Title: Cationic small metabolites in freshly sorted human CD4+ effector T cells

Conventional (effector) CD4+ T cells were sorted by flow cytometry as CD4+CD25-CD127+, the counterpart to CD25-high, CD127-low regulatory T cells, and pelleted without activation. Small water-soluble metabolites were extracted with methanol, filtered to remove proteins, and measured by capillary electrophoresis–time-of-flight mass spectrometry in positive mode, which detects cations such as amino acids, amines and carnitines.

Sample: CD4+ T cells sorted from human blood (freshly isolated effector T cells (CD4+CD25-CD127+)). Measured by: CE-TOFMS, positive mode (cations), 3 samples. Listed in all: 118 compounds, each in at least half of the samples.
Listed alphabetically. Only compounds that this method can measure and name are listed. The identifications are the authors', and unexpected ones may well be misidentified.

- 1-Methyl-4-imidazoleacetic acid
- 1-Pyrroline-5-carboxylic acid
- 2-Aminobutyric acid
- 2-Methylserine — found in 2 of 3
- 2-Methylthiazolidine-4-carboxylic acid
- 3-Amino-2-piperidone — found in 2 of 3
- 3-Methylhistidine
- 4-Aminobenzoic acid
- 4-Guanidinobutyric acid — found in 2 of 3
- 4-Hydroxyphenethyl alcohol
- 4-Oxoproline
- 5-Hydroxylysine
- Adenosine
- ADMA
- Alanine
- Arginine
- Argininosuccinic acid
- Asp-Gly
- Asparagine
- Aspartic acid
- beta-Alanine
- Betaine
- CAR 3:0
- CAR 4:0
- CAR 5:0 — found in 2 of 3
- Carnitine
- Carnosine
- CDP-ethanolamine
- Choline
- Citrulline
- Creatine
- Creatinine
- Crotonobetaine
- Cystathionine
- Cysteine-glutathione disulfide
- Cystine
- Cytidine
- Deoxycytidine
- Dimethylaminoethanol
- Dimethylglycine
- Ethanolamine
- Folic acid
- Fructoselysine
- Fructosyl-valine
- Fructosyllysine
- gamma-Butyrobetaine
- gamma-Carboxyglutamic acid
- gamma-Glutamylarginine
- gamma-Glutamylglutamic acid — found in 2 of 3
- gamma-Glutamylglutamine
- gamma-Glutamylglycine — found in 2 of 3
- gamma-Glutamylleucine
- gamma-Glutamylvaline
- Gluconolactone
- Glucosamine
- Glutamic acid
- Glutamine
- Glutathione disulfide
- Gly-Pro-Hyp
- Glycerol
- Glycerophosphocholine
- Glycerophosphoethanolamine
- Glycine
- Glycylsarcosine — found in 2 of 3
- Guanidoacetic acid
- Histamine
- Histidine
- Homoarginine
- Homocitrulline
- Hydroxyproline
- Hypotaurine
- Hypoxanthine
- Imidazolepropionic acid
- Inosine
- Isoleucine
- Kynurenine
- Leucine
- Lysine
- Methionine
- Methionine sulfoxide
- N-(1-Deoxy-1-fructosyl)glycine
- N-(1-Deoxy-1-fructosyl)leucine
- N-(1-Deoxy-1-fructosyl)threonine
- N-Acetyllysine
- N-Acetylmannosamine
- N1-Acetylspermidine — found in 2 of 3
- N6,N6,N6-Trimethyllysine
- N6-Methyllysine
- Nicotinamide
- O-Acetylcarnitine
- O-Acetylhomoserine
- Ornithine
- Phenylalanine
- Phosphorylcholine
- Piperidine
- Pro-Hyp
- Proline
- Putrescine — found in 2 of 3
- Pyridoxine
- S-Methylmethionine
- Sarcosine
- SDMA
- Serine
- Serotonin — found in 2 of 3
- Spermidine
- Spermine
- Taurine
- Thiamine
- Thiazolidine-4-carboxylic acid
- Threonine
- Thymidine — found in 2 of 3
- Trimethylamine N-oxide
- Tryptophan
- Tyrosine
- Uracil
- Uridine
- Valine
- Xanthine

Detected compounds cover amino acids and their gamma-glutamyl derivatives, short-chain acylcarnitines, polyamines, choline and ethanolamine head-group metabolites, and nucleosides.